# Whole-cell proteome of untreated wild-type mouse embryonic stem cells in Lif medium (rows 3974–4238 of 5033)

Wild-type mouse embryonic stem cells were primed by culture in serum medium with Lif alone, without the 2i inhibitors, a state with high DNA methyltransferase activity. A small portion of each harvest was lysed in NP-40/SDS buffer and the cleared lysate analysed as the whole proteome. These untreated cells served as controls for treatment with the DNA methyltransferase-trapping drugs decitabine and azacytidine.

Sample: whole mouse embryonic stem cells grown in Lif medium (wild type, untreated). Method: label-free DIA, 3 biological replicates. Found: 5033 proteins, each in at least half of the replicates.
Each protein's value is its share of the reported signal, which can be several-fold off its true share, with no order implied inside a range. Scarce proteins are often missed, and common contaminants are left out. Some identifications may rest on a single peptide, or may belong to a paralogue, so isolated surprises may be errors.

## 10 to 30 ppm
• Aagab
• Acbd3
• Actbl2
• Actr8
• Acyp2
• Add1
• Adnp2
• Agfg2
• Agpat5
• Akt1s1
• Akt2
• Alg8
• Alkbh3
• Als2
• Amdhd2
• Ankrd28
• Anp32b
• Arhgap12
• Arid3b
• Arid5b
• Armcx3
• Arvcf
• Asb6
• Atl3
• Atp11b
• Atp5mc1
• Atp7a
• Atr
• Aurka
• Bag1
• Bag4
• Bcl7c
• Becn1
• Brd7
• Bud23
• C5ar2
• Ca3
• Casp7
• Ccdc88c
• Ccdc93
• Ccnt2
• Ccp110
• Cdca7l
• Cenpv
• Cep76
• Cep85
• Chaf1b
• Chm
• Chmp2a
• Cmc2
• Cnp
• Cops7b
• Coq8a
• Cox19
• Cox6c
• Cpt2
• Crabp2
• Csk
• Ctdnep1
• Ctsl
• Cttnbp2nl
• Cul7
• D2hgdh
• Daxx
• Dctn4
• Ddah1
• Ddrgk1
• Ddx31
• Dhcr7
• Dnajc15
• Dock11
• Donson
• Ears2
• Ehd2
• Eloa
• Elp6
• Engase
• Ep300
• Eps15
• Ercc4
• Erlin1
• Ess2
• Esyt2
• Etfdh
• Exoc5
• Eya3
• Fam118a
• Fam20b
• Fam83d
• Fam83h
• Fanca
• Fastkd1
• Fbxl20
• Fcsk
• Fhl3
• Fntb
• Foxr1
• Ftsj1
• Fyttd1
• Fzd7
• Gdpgp1
• Gins3
• Glb1
• Gltp
• Gpaa1
• Gpam
• Gprasp1
• Gsk3a
• Gstt2
• Gtf2h2
• Hax1
• Herc2
• Hic2
• Hjurp
• Hmgxb4
• Homer3
• Hook2
• Hspa13
• Ipmk
• Ipo8
• Kat5
• Kdm6a
• Klhl22
• Krit1
• Kyat3
• Lage3
• Lamp2
• Lamtor2
• Lemd2
• Lias
• Limch1
• Limd2
• Mars2
• Med22
• Med24
• Med31
• Mettl2
• Mfsd1
• Mfsd10
• Mga
• Mgme1
• Mnd1
• Mphosph6
• Mterf4
• Mtfp1
• Mtif2
• Mtss1
• Nav2
• Ncapg2
• Ndufs6
• Nek9
• Nhsl3
• Niban1
• Nipsnap3b
• Nkap
• Nodal
• Nqo1
• Nudt10/Nudt11
• Nuf2
• Otulin
• Oxr1
• Paip2
• Pdf
• Pdpk1
• Pdzd8
• Pecam1
• Pex1
• Pex10
• Pex13
• Pex6
• Pgap1
• Phaf1
• Phf6
• Phip
• Phkb
• Phpt1
• Pi4k2a
• Pik3r2
• Pip4k2c
• Plbd2
• Plekhg5
• Plppr2
• Polb
• Ppp2r5a
• Prkcd
• Prorsd1
• Prpf38b
• Ptcd2
• Pten
• Ptgr2
• Rab19
• Rab27a
• Rabep1
• Rad18
• Rad51
• Ralgapb
• Rbm22
• Rbm45
• Renbp
• Retreg3
• Rlim
• Rmnd5a
• Rnaseh2c
• Rock1
• Rpe
• Rps23
• Rufy3
• Samd1
• Sars2
• Sec61a2
• Sestd1
• Sfswap
• Shfl
• Shroom2
• Slain2
• Slc1a4
• Slc27a4
• Slc39a4
• Slk
• Slu7
• Smc6
• Smtnl1
• Smyd3
• Snrpg
• Snx17
• Snx8
• Sorl1
• Spast
• Sqstm1
• Strip1
• Stx16
• Styxl2
• Syce1
• Sypl1
• Taf11
• Taf4
• Tbk1
• Tex13d
• Tex19.1
• Tfap4
• Tigar
• Tmed1
• Tmem165
• Tmem167a
• Tmem231
• Tmem30a
• Tmppe
• Tmx4
• Tnks1bp1
• Top3b
• Tpd52l1
• Ttf1
• Tut4
• Tyw1
• Ubap2l
• Upf3a
• Usp16
• Usp4
• Vps35l
• Wdr83
• Xlr3c
• Zbtb10
• Zcchc10
• Zfp1001
• Zfp36l1